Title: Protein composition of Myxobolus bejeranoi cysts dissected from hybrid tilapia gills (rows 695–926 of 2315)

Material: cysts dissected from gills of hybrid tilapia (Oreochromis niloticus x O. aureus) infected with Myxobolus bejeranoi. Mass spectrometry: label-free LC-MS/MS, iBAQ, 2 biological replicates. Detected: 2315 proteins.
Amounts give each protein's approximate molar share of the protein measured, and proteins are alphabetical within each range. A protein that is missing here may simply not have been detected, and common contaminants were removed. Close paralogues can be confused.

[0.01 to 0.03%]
actr1b, beta-centractin
akr1a1b, aldo-keto reduct
arf5, ADP-ribosylation fa
arl6ip5b, ADP ribosylatio
arpc1b, actin related prot
A_TRINITY_DN101941_c0_g1_i1_i1.p1
A_TRINITY_DN1823_c3_g1_i1_i1.p1
A_TRINITY_DN6825_c0_g1_i1_i1.p1
A_TRINITY_DN6911_c0_g1_i1_i1.p1
A_TRINITY_DN7049_c0_g1_i1_i1.p1
A_TRINITY_DN8679_c0_g1_i1_i1.p1
B_TRINITY_DN54045_c0_g2_i1_i1.p1
B_TRINITY_DN56007_c1_g1_i1_i1.p1
B_TRINITY_DN56931_c0_g1_i3_i1.p1
B_TRINITY_DN58511_c0_g1_i1_i1.p1
B_TRINITY_DN60572_c0_g1_i1_i1.p1
c6, complement C6
cct2, Oreochromis niloti
cct7, Oreochromis niloticus
cfh, complement factor H
clic2, chloride intracell
cope, coatomer protein co
copg2, coatomer protein c
cox4i2, cytochrome c oxi
cox5b2, cytochrome c oxi
ctnna1, catenin (cadherin-
ctsc, cathepsin C
C_TRINITY_DN1504_c0_g1_i1_i1.p1
C_TRINITY_DN211734_c0_g1_i2_i1.p1
C_TRINITY_DN332_c0_g1_i1_i1.p1
C_TRINITY_DN536029_c1_g1_i1_i1.p1
dars1, aspartyl-tRNA synt
dlst, dihydrolipoamide S
dnase1l4.2, deoxyribonucleas
D_TRINITY_DN3584_c0_g1_i1_i1.p1
D_TRINITY_DN405154_c0_g1_i1_i1.p1
echs1, enoyl CoA hydratas
eif1axb, eukaryotic transla
eif3i, eukaryotic transl
ENSONIP00000002206.1, serine/threonine-protein phosphatas
ENSONIP00000002443.2, lipopolysaccharide-binding protein
ENSONIP00000004010.1, ELAV-like protein 1
ENSONIP00000004871.1, annexin A3
ENSONIP00000014034.1, myosin heavy chain, fast skeletal musc
ENSONIP00000015737.2
ENSONIP00000017543.1, SUB1 regulator of transcription
ENSONIP00000019771.2
ENSONIP00000020342.1, apolipoprotein A-I
ENSONIP00000022637.2, leukocyte elastase inhibitor
ENSONIP00000027112.1
ENSONIP00000031190.1
ENSONIP00000044981.1
ENSONIP00000054827.1, lectin
ENSONIP00000068295.1
ENSONIP00000073541.1
ENSONIP00000078223.1, carcinoembryonic antigen-related cell
f7i, coagulation factor V
fkbp1ab, FKBP prolyl isom
flot2a, flotillin 2
gclm, glutamate-cysteine
glo1, glyoxalase I
gsna, gelsolin
gsr, glutathione-disulfide
guk1a, guanylate kinase
hsd17b10, hydroxysteroid 1
hsp90aa1.1, heat shock prot
iah1, isoamyl acetate hyd
KRAS, KRAS proto-oncogene
lxn, latexin
mgst3a, microsomal glutathi
MYOM1, myomesin 1b
naca, Nascent polypeptide-associated complex subunit alpha
nansa, sialic acid synthas
nap1l1, nucleosome assemb
napab, N-ethylmaleimide-s
NARS1, asparaginyl-tRNA sy
ndufa10, NADH:ubiquinone
ndufa5, NADH:ubiquinone oxid
ndufb10, NADH:ubiquinone
ndufs1, NADH:ubiquinone
nsfl1c, NSFL1 cofactor
oxct1a, 3-oxoacid CoA-tr
pafah1b3, platelet activ
pepd, peptidase D
pfdn5, prefoldin 5
pfkma, ATP-dependent 6-p
prkar2aa, protein kinase
psmc3, proteasome 26S subu
psmd12, proteasome 26S su
psmd13, proteasome 26S subunit
PURB, purine rich element b
pvalb7, parvalbumin 7
pygmb, glycogen phosphorylas
qars, glutaminyl-tRNA syn
rab14, ras-related protein
ralbb, ras-related protei
rhbg, Rh family, B glycop
scp2b, non-specific lipi
septin2, septin-2B
serpind1, serpin family
sh3bgrl, SH3 domain bindi
sod2, superoxide dismuta
sptan1, spectrin alpha, non-
srsf1a, serine and argini
srsf9, serine/arginine-ri
stip1, stress induced phos
sult6b1, sulfotransferase
syt10, synaptotagmin 10
tcp1, t-complex 1
timm13, translocase of in
tmx1, thioredoxin relate
tppp3, tubulin polymeriza
tspo, translocator protei
tuba1c, tubulin, alpha 1c
ube2d2, ubiquitin-conjugat
ube2v2, ubiquitin conjuga
ugdh, UDP-glucose 6-dehydr
uqcrb, ubiquinol-cytochr
ywhae2, 14-3-3 protein ep
YWHAG, 14-3-3 protein gam

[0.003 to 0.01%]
abi1a, abl interactor 1
acat1, acetyl-CoA acetyltr
adrm1, proteasomal ubiquitin
AHNAK, AHNAK nucleoprotei
ALDH6A1, methylmalonate-sem
anxa11a, annexin A11
arpc5b, actin related prote
atp6v1e1b, ATPase H+ tran
A_TRINITY_DN120495_c0_g1_i1_i1.p1
A_TRINITY_DN2987_c0_g1_i2_i1.p1
bpnt1, 3(2), 5-bispho
BTF3L4, transcription fa
B_TRINITY_DN55700_c0_g2_i2_i1.p1
B_TRINITY_DN56087_c0_g1_i3_i1.p1
B_TRINITY_DN56705_c1_g1_i2_i1.p1
B_TRINITY_DN60299_c0_g1_i3_i1.p1
B_TRINITY_DN61859_c0_g1_i1_i1.p1
c1qbp, complement C1q bindin
capn1, calpain-1 catalytic
capza1b, F-actin-capping
CASP6, caspase-6
casq2, calsequestrin-2
CAVIN1, caveolae associate
cct5, chaperonin containin
cct6a, chaperonin contai
cd74a, CD74 molecule, maj
cd81a, CD81 molecule
col1a2, Oreochromis nilot
COL6A2, collagen alpha-2(VI
copz1, coatomer protein
cpb2, carboxypeptidase B2
cthl, cystathionine gamma
ctss2.1, cathepsin S
cyc1, cytochrome c1, heme
C_TRINITY_DN14756_c0_g1_i3_i1.p1
D_TRINITY_DN12884_c0_g1_i1_i1.p1
D_TRINITY_DN154026_c0_g1_i1_i1.p1
D_TRINITY_DN2358_c0_g1_i1_i1.p1
D_TRINITY_DN2454686_c0_g1_i1_i1.p1
D_TRINITY_DN4090_c0_g1_i2_i1.p1
eif3ea, eukaryotic trans
eif3s10, eukaryotic tran
eif3s6ip, eukaryotic tra
eif4a3, eukaryotic transla
eif4h, eukaryotic transl
eloc, elongin C
ENSONIP00000004807.1, caspase-1-A
ENSONIP00000011411.2
ENSONIP00000015231.2
ENSONIP00000015456.1, rho-related GTP-binding protein Rho
ENSONIP00000019150.2, alpha-2-macroglobulin
ENSONIP00000022812.2, Fas (tnfrsf6)-associated via death dom
ENSONIP00000033286.1
ENSONIP00000034329.1, acidic leucine-rich nuclear phosphopr
ENSONIP00000049507.1
ENSONIP00000052355.1
ENSONIP00000053651.1, golgin subfamily A member 4
ENSONIP00000062830.1, protein kinase cAMP-activated cataly
ENSONIP00000063170.1, dynein, light chain, roadblock-type 1
ENSONIP00000066158.1
ENSONIP00000072301.1, epiplakin 1
ENSONIP00000074673.1, tetraspanin-8
ENSONIP00000080148.1, complement factor I
ENSONIP00000081636.1, arachidonate 12-lipoxygenase, 12R-typ
epdl1, ependymin-like 1
fam49bb, family with seque
FHL2, four and a half LI
fn1b, fibronectin 1b
gale, UDP-galactose-4-ep
glulc, glutamate-ammonia l
gm2a, GM2 ganglioside activa
hnrnpa0b, heterogeneous n
hnrnpm, heterogeneous nu
hspa4b, heat shock protein
jpt2, Jupiter microtubule
lamtor5, late endosomal/l
ldb3b, LIM domain-binding
mat2ab, methionine adeno
naga, alpha-N-acetylgalact
NAMPT, nicotinamide phospho
nccrp1, Oreochromis niloti
ndufa2, NADH:ubiquinone
ndufs8a, NADH:ubiquinone ox
nedd8l
npepl1, aminopeptidase li
pdia6, protein disulfide
pgls, 6-phosphogluconolact
pgrmc1, progesterone rece
PHB2, prohibitin-2
ppl, periplakin
ppt1, palmitoyl-protein t
prmt1, protein arginine met
psmd11b, proteasome 26S subu
psmd2, proteasome 26S subu
ptpn6, protein tyrosine
pygl, glycogen phosphoryl
RPS20, ribosomal protein
rras, ras-related protein R-
sars1, seryl-tRNA synthe
septin6, septin 6
sh3d21, SH3 domain conta
si:dkey-222f8.3, poly(U)-
snx12, sorting nexin 12
st13, ST13 Hsp70 interactin
strap, serine/threonine
tars1, threonyl-tRNA synt
tes, testin LIM domain pr
tgm2b, protein-glutamine
tmod2, tropomodulin 2
tnnt1, troponin T type 1 (sk
tnnt3a, troponin T type 3a (
txndc12, thioredoxin doma